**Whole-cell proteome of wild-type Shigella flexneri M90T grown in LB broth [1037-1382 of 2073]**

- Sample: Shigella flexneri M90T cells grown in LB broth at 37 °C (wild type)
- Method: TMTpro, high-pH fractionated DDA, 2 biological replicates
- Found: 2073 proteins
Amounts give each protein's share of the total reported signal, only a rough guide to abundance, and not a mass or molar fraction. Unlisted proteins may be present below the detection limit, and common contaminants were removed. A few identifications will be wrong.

gene,protein,amount (ppm)
EKN05_000885,LysR family transcriptional regulator ArgP,94
rsfS,ribosome silencing factor,93
pflA,pyruvate formate lyase 1-activating protein,93
rodZ,cytoskeleton protein RodZ,93
mglA,galactose/methyl galactoside ABC transporterATP-binding protein MglA,93
chaB,putative cation transport regulator ChaB,92
igaA,intracellular growth attenuator protein IgaA,92
EKN05_022900,ribosome hibernation promoting factor,92
EKN05_019650,IucA/IucC family siderophore biosynthesisprotein,92
aroA,3-phosphoshikimate 1-carboxyvinyltransferase,92
EKN05_019100,3-dehydro-L-gulonate 2-dehydrogenase,92
dnaB,replicative DNA helicase DnaB,92
EKN05_024260,carbohydrate transporter,91
aroF,3-deoxy-7-phosphoheptulonate synthase AroF,91
pcm,protein-L-isoaspartate O-methyltransferase,90
EKN05_021355,DUF3053 domain-containing protein,90
glnD,bifunctional,90
EKN05_014770,fructokinase,90
ldcA,muramoyltetrapeptide carboxypeptidase,89
EKN05_019660,IucA/IucC family siderophore biosynthesisprotein,89
arcB,aerobic respiration two-component sensorhistidine kinase ArcB,89
EKN05_011955,replication-associated recombination protein A,88
cyaA,class I adenylate cyclase,88
hisG,ATP phosphoribosyltransferase,88
EKN05_020680,NAD(P)H-flavin reductase,88
EKN05_000650,XTP/dITP diphosphatase,88
panM,aspartate 1-decarboxylase autocleavage activatorPanM,88
folP,dihydropteroate synthase,87
ldtD,"L,D-transpeptidase",87
lpoB,penicillin-binding protein activator LpoB,87
sufS,cysteine desulfurase SufS,87
EKN05_007655,monooxygenase,87
malT,HTH-type transcriptional regulator MalT,87
EKN05_012275,glutathione S-transferase family protein,87
fldA,flavodoxin FldA,86
EKN05_012655,6-phosphogluconolactonase,86
EKN05_009875,ferritin-like domain-containing protein,86
EKN05_019570,DUF4102 domain-containing protein,86
ygjG,putrescine aminotransferase,86
EKN05_003905,aspartate-semialdehyde dehydrogenase,85
EKN05_019395,lipopolysaccharideN-acetylglucosaminyltransferase,85
psd,phosphatidylserine decarboxylase,85
EKN05_024760,chaperone protein IpgA,85
cbpA,curved DNA-binding protein,85
EKN05_016700,tRNA/rRNA methyltransferase,85
pgeF,polyphenol oxidase,85
menD,2-succinyl-5-enolpyruvyl-6-hydroxy-3-cyclohexene-1-carboxylic-acidsynthase,85
EKN05_000050,Gfo/Idh/MocA family oxidoreductase,85
glgX,glycogen debranching protein GlgX,85
ubiB,ubiquinone biosynthesis regulatory protein kinaseUbiB,85
amiA,N-acetylmuramoyl-L-alanine amidase AmiA,84
fhuE,ferric-rhodotorulic acid/ferric-coprogen receptorFhuE,84
pncA,bifunctional nicotinamidase/pyrazinamidase,84
EKN05_007065,FMN-dependent NADH-azoreductase,84
EKN05_016130,UPF0231 family protein,83
baeR,two-component system response regulator BaeR,83
truA,tRNA pseudouridine(38-40) synthase TruA,83
asmA,outer membrane assembly protein AsmA,82
dapF,diaminopimelate epimerase,82
dkgB,"2,5-didehydrogluconate reductase DkgB",82
endA,deoxyribonuclease I,82
EKN05_021095,CDP-diacylglycerol diphosphatase,82
nadR,multifunctional transcriptional,82
EKN05_010580,DUF4102 domain-containing protein,81
treR,HTH-type transcriptional regulator TreR,81
EKN05_004155,GNAT family N-acetyltransferase,81
ybcJ,ribosome-associated protein YbcJ,81
uvrC,excinuclease ABC subunit UvrC,81
ftsQ,cell division protein FtsQ,81
lptF,lipopolysaccharide ABC transporter permease LptF,81
sspB,ClpXP protease specificity-enhancing factor,81
uxuA,mannonate dehydratase,81
tamA,autotransporter assembly complex protein TamA,81
rpoN,RNA polymerase factor sigma-54,80
rsmI,16S rRNA (cytidine(1402)-2'-O)-methyltransferase,80
coaA,type I pantothenate kinase,80
EKN05_023585,hypothetical protein,80
EKN05_015045,C-lysozyme inhibitor,80
exbD,TonB system transport protein ExbD,80
EKN05_004975,DUF1456 family protein,79
feoA,ferrous iron transporter A,79
carA,carbamoyl-phosphate synthase small subunit,78
EKN05_000610,DUF469 domain-containing protein,78
hslO,Hsp33 family molecular chaperone HslO,78
rluF,23S rRNA pseudouridine(2604) synthase RluF,78
cysB,HTH-type transcriptional regulator CysB,77
EKN05_000130,PadR family transcriptional regulator,77
aroH,3-deoxy-7-phosphoheptulonate synthase AroH,77
EKN05_022710,AsmA2 domain-containing protein,77
pstS,phosphate ABC transporter substrate-bindingprotein PstS,77
ilvB,acetolactate synthase large subunit,77
EKN05_010940,YceI family protein,76
EKN05_009815,YciK family oxidoreductase,76
rbsK,ribokinase,76
EKN05_011555,Lon protease family protein,76
alr,alanine racemase,76
ugpQ,glycerophosphodiester phosphodiesterase,76
allR,HTH-type transcriptional repressor AllR,76
dnaG,DNA primase,76
fis,DNA-binding transcriptional regulator Fis,76
EKN05_019220,glutathione S-transferase,75
EKN05_000145,G/U mismatch-specific DNA glycosylase,75
EKN05_005415,glycosyltransferase,75
yejF,microcin C ABC transporter ATP-binding proteinYejF,75
hemD,uroporphyrinogen-III synthase,75
rimP,ribosome maturation factor RimP,75
pheA,bifunctional chorismate mutase/prephenatedehydratase,75
ruvX,Holliday junction resolvase RuvX,75
EKN05_002140,phage tail protein,75
yibB,protein YibB,75
envZ,Sensor histidine kinase EnvZ,75
ptsP,phosphoenolpyruvate--protein phosphotransferase,74
folX,dihydroneopterin triphosphate 2'-epimerase,74
cobA,uroporphyrinogen-III C-methyltransferase,74
tsaB,tRNA(adenosine(37)-N6)-threonylcarbamoyltransferase complexdimerization subunit type 1 TsaB,74
mlaB,lipid asymmetry maintenance protein MlaB,74
sitA,iron/manganese ABC transporter substrate-bindingprotein SitA,74
EKN05_019485,ribonuclease PH,74
coaD,pantetheine-phosphate adenylyltransferase,74
sdhD,succinate dehydrogenase membrane anchor subunit,74
ubiI,FAD-dependent 2-octaprenylphenol hydroxylase,73
tilS,tRNA lysidine(34) synthetase TilS,73
EKN05_007165,DUF465 domain-containing protein,72
EKN05_010730,dTMP kinase,72
EKN05_003955,IS3-like element IS2 family transposase,72
fumC,class II fumarate hydratase,72
glnB,nitrogen regulatory protein P-II,72
EKN05_022980,octaprenyl-diphosphate synthase,72
yehT,two-component system response regulator BtsR,72
repA,replication regulatory protein RepA,72
EKN05_014295,inosine/guanosine kinase,72
mscM,miniconductance mechanosensitive channel MscM,71
EKN05_009045,RidA family protein,71
EKN05_021810,pirin family protein,71
dhaM,dihydroxyacetone kinase subunit DhaM,71
ispA,"(2E,6E)-farnesyl diphosphate synthase",71
purK,5-(carboxyamino)imidazole ribonucleotidesynthase,71
ftsP,cell division protein FtsP,71
tdcB,bifunctional threonine ammonia-lyase/L-serineammonia-lyase TdcB,70
qorB,NAD(P)H:quinone oxidoreductase,70
xthA,exodeoxyribonuclease III,69
fadI,acetyl-CoA C-acyltransferase FadI,69
lpxT,Kdo(2)-lipid A phosphotransferase,69
zapA,cell division protein ZapA,69
rnpA,ribonuclease P protein component,69
tldD,metalloprotease TldD,68
rsgA,small ribosomal subunit biogenesis GTPase RsgA,68
EKN05_018060,diacylglycerol kinase,68
rpoE,RNA polymerase sigma factor RpoE,68
ispE,4-(cytidine 5'-diphospho)-2-C-methyl-D-erythritolkinase,68
yaaA,peroxide stress protein YaaA,68
EKN05_003575,sensor domain-containing phosphodiesterase,68
asnC,transcriptional regulator AsnC,67
lolC,lipoprotein-releasing ABC transporter permeasesubunit LolC,67
yhdE,nucleoside triphosphate pyrophosphatase YhdE,67
degS,serine endoprotease DegS,67
gntR,HTH-type transcriptional regulator GntR,67
EKN05_017020,carbon starvation protein A,67
seqA,replication initiation negative regulator SeqA,67
greB,transcription elongation factor GreB,67
holC,DNA polymerase III subunit chi,67
EKN05_019655,N-acetyltransferase,66
EKN05_002690,IS3 family transposase,66
EKN05_020375,UDP-N-acetylglucosamine 2-epimerase(non-hydrolyzing),66
pncB,nicotinate phosphoribosyltransferase,66
zntA,Zn(II)/Cd(II)/Pb(II) translocating P-type ATPaseZntA,66
mgtA,magnesium-translocating P-type ATPase,66
ppsR,posphoenolpyruvate synthetase regulatory,66
EKN05_020905,DeoR/GlpR transcriptional regulator,66
msrA,peptide-methionine (S)-S-oxide reductase MsrA,65
EKN05_017540,YtfJ family protein,65
ybjI,5-amino-6-(5-phospho-D-ribitylamino)uracilphosphatase,65
rnhB,ribonuclease HII,65
queE,7-carboxy-7-deazaguanine synthase QueE,65
EKN05_012070,NADH oxidoreductase,65
EKN05_009515,TIGR01620 family protein,65
EKN05_017395,DUF4156 domain-containing protein,65
EKN05_024645,EscR/YscR/HrcR family type III secretion systemexport apparatus protein,65
EKN05_012990,DUF493 family protein,64
pabB,aminodeoxychorismate synthase component 1,64
uxaC,glucuronate isomerase,64
sapA,peptide ABC transporter substrate-binding proteinSapA,64
EKN05_010590,cupin domain-containing protein,63
frdC,fumarate reductase subunit FrdC,63
araC,arabinose operon transcriptional regulator AraC,63
EKN05_024735,protein IpgF,63
barA,two-component sensor histidine kinase BarA,63
rstA,two-component system response regulator RstA,63
nlpI,lipoprotein NlpI,63
mtlD,mannitol-1-phosphate 5-dehydrogenase,63
diaA,DnaA initiator-associating protein DiaA,62
tsaA,tRNA(N6-threonylcarbamoyladenosine(37)-N6)-methyltransferaseTrmO,62
tatA,Sec-independent protein translocase subunit TatA,62
dtpA,dipeptide/tripeptide permease DtpA,62
EKN05_006930,hypothetical protein,62
zipA,cell division protein ZipA,62
speD,adenosylmethionine decarboxylase,62
malQ,4-alpha-glucanotransferase,62
EKN05_004940,class I SAM-dependent methyltransferase,62
EKN05_017615,ribosome-associated protein,62
purT,formate-dependent phosphoribosylglycinamideformyltransferase,61
EKN05_022825,N-acetylmannosamine-6-phosphate 2-epimerase,61
gltP,glutamate/aspartate:proton symporter GltP,61
EKN05_022290,transcriptional regulator,61
EKN05_024255,glycosyltransferase family 1 protein,60
proV,proline/glycine betaine ABC transporterATP-binding protein ProV,60
ulaR,HTH-type transcriptional regulator UlaR,60
ratA,type II toxin-antitoxin system toxin RatA,60
EKN05_024090,IS3 family transposase,60
EKN05_011280,hypothetical protein,60
EKN05_007275,GntR family transcriptional regulator,60
EKN05_018565,DUF416 family protein,59
evgS,acid-sensing system histidine kinase EvgS,59
EKN05_009830,threonylcarbamoyl-AMP synthase,59
rcsC,two-component system sensor histidine kinaseRcsC,59
yigL,sugar/pyridoxal phosphate phosphatase YigL,59
EKN05_013900,glutamate--cysteine ligase,59
hisJ,histidine ABC transporter substrate-bindingprotein HisJ,59
EKN05_017550,HlyC/CorC family transporter,59
EKN05_008930,DeoR/GlpR transcriptional regulator,59
tonB,TonB system transport protein TonB,59
zapD,cell division protein ZapD,58
nudC,NAD(+) diphosphatase,58
trpA,tryptophan synthase subunit alpha,58
lolE,lipoprotein-releasing ABC transporter permeasesubunit LolE,58
EKN05_007905,oxidoreductase,58
purD,phosphoribosylamine--glycine ligase,58
EKN05_004005,glutathione transferase,58
EKN05_016655,molybdopterin adenylyltransferase,58
fhuC,Fe3+-hydroxamate ABC transporter ATP-bindingprotein FhuC,57
yecC,L-cystine ABC transporter ATP-binding proteinYecC,57
EKN05_001900,DeoR/GlpR transcriptional regulator,57
hdfR,HTH-type transcriptional regulator HdfR,57
EKN05_003990,TIGR01777 family protein,57
hdeB,acid-activated periplasmic chaperone HdeB,57
EKN05_009040,ATP-dependent DNA helicase,57
dnaQ,DNA polymerase III subunit epsilon,57
gloB,hydroxyacylglutathione hydrolase,56
proX,proline/glycine betaine ABC transportersubstrate-binding protein ProX,56
lysC,lysine-sensitive aspartokinase 3,56
hda,DnaA inactivator Hda,56
EKN05_014400,DUF1428 domain-containing protein,56
EKN05_005475,1-(5-phosphoribosyl)-5-((5-phosphoribosylamino)methylideneamino)imidazole-4-carboxamideisomerase,56
erpA,iron-sulfur cluster insertion protein ErpA,56
mnmH,tRNA 2-selenouridine(34) synthase MnmH,55
cutC,copper homeostasis protein CutC,55
EKN05_015135,sigma factor-binding protein Crl,55
ahr,NADPH-dependent aldehyde reductase Ahr,55
nikA,"nickel ABC transporter, nickel/metallophoreperiplasmic binding protein",55
xseA,exodeoxyribonuclease VII large subunit,55
sitB,iron/manganese ABC transporter ATP-bindingprotein SitB,55
EKN05_019470,dUTP diphosphatase,55
rcnB,Ni(II)/Co(II) efflux transporter accessorysubunit RcnB,55
mgsA,methylglyoxal synthase,55
EKN05_010785,septum formation inhibitor Maf,54
EKN05_019515,guanylate kinase,54
yjdN,VOC family metalloprotein YjdN,54
EKN05_021340,molybdopterin guanine dinucleotide-containing,54
betA,choline dehydrogenase,54
EKN05_016090,ABC transporter ATP-binding protein,54
helD,DNA helicase IV,54
EKN05_010905,lipoprotein,53
aroE,shikimate dehydrogenase,53
smrB,endonuclease SmrB,53
fadA,acetyl-CoA C-acyltransferase FadA,53
EKN05_019855,FadR family transcriptional regulator,53
EKN05_022090,phosphoglycolate phosphatase,53
EKN05_015800,YaeQ family protein,53
EKN05_024440,plasmid stabilization protein,53
metC,cystathionine beta-lyase,52
priA,primosomal protein N',52
mreC,rod shape-determining protein MreC,52
EKN05_008670,hypothetical protein,52
EKN05_022540,DNA topoisomerase,52
tusE,sulfurtransferase TusE,52
sapD,peptide ABC transporter ATP-binding protein SapD,52
lysP,lysine-specific permease,52
rcsF,Rcs stress response system protein RcsF,52
hxpA,hexitol phosphatase HpxA,52
zapB,septal ring assembly protein ZapB,52
EKN05_003230,ArsC family reductase,51
mutL,DNA mismatch repair endonuclease MutL,51
ispU,"(2E,6E)-farnesyl-diphosphate-specificditrans,polycis-undecaprenyl-diphosphate synthase",51
ygaP,thiosulfate sulfurtransferase YgaP,51
EKN05_021090,sulfate ABC transporter substrate-bindingprotein,51
dsbD,protein-disulfide reductase DsbD,51
EKN05_017170,isovaleryl-CoA dehydrogenase,51
queF,NADPH-dependent 7-cyano-7-deazaguanine reductaseQueF,51
ycbX,6-N-hydroxylaminopurine resistance protein YcbX,50
trmL,,50
EKN05_011350,"addiction module toxin, GnsA/GnsB family",50
yciH,stress response translation initiation inhibitorYciH,50
EKN05_024315,hypothetical protein,50
rsmE,16S rRNA (uracil(1498)-N(3))-methyltransferase,50
EKN05_005265,TerC family protein,49
atpC,F0F1 ATP synthase subunit epsilon,49
ptsN,PTS IIA-like nitrogen regulatory protein PtsN,49
ccmE,cytochrome c maturation protein CcmE,49
EKN05_007855,endonuclease III,49
sbcC,exonuclease subunit SbcC,49
folB,bifunctional dihydroneopterin,49
lnt,apolipoprotein N-acyltransferase,49
EKN05_012270,serine-type D-Ala-D-Ala carboxypeptidase,49
EKN05_012035,DUF535 domain-containing protein,49
ubiF,"2-octaprenyl-3-methyl-6-methoxy-1,4-benzoquinolhydroxylase",49
EKN05_003875,YfcL family protein,48
ampE,beta-lactamase regulator AmpE,48
EKN05_009925,voltage-gated potassium channel protein,48
cyaY,iron donor protein CyaY,48
EKN05_001350,IS4 family transposase,48
ruvB,Holliday junction branch migration DNA helicaseRuvB,48
narK,nitrate transporter NarK,48
prmA,50S ribosomal protein L11 methyltransferase,48
rnhA,ribonuclease HI,47
EKN05_004060,pyridoxal phosphate-dependent aminotransferase,47
EKN05_020235,FadR family transcriptional regulator,47
lipB,lipoyl(octanoyl) transferase LipB,47
metF,methylenetetrahydrofolate reductase,47
dtd,D-tyrosyl-tRNA(Tyr) deacylase,46
EKN05_005465,bifunctional phosphoribosyl-AMP,46
EKN05_022080,adenine-specific DNA-methyltransferase,46
ydgT,transcription modulator YdgT,46
EKN05_019340,divergent polysaccharide deacetylase familyprotein,46
csdA,cysteine desulfurase CsdA,45
EKN05_014695,HNH nuclease family protein,45
EKN05_007155,VOC family protein,45
rfaF,ADP-heptose--LPS heptosyltransferase RfaF,45
rffM,lipopolysaccharideN-acetylmannosaminouronosyltransferase,45
cybC,cytochrome b562,45
EKN05_015705,LysR family transcriptional regulator,45
macB,macrolide ABC transporter ATP-binding,45
EKN05_011495,CoA-binding protein,45
EKN05_012220,transporter,45
EKN05_021805,oxidoreductase,45
EKN05_009020,ribonuclease D,45
dinG,ATP-dependent DNA helicase DinG,45
speE,polyamine aminopropyltransferase,45
hscB,co-chaperone HscB,44
EKN05_009915,YciI family protein,44
metJ,met regulon transcriptional regulator MetJ,44
hybA,hydrogenase 2 operon protein HybA,44
EKN05_014230,SPFH/Band 7/PHB domain protein,44
miaA,tRNA (adenosine(37)-N6)-dimethylallyltransferaseMiaA,44
EKN05_004690,deoxyribonuclease IV,44
ruvC,crossover junction endodeoxyribonuclease RuvC,44
thiL,thiamine-phosphate kinase,43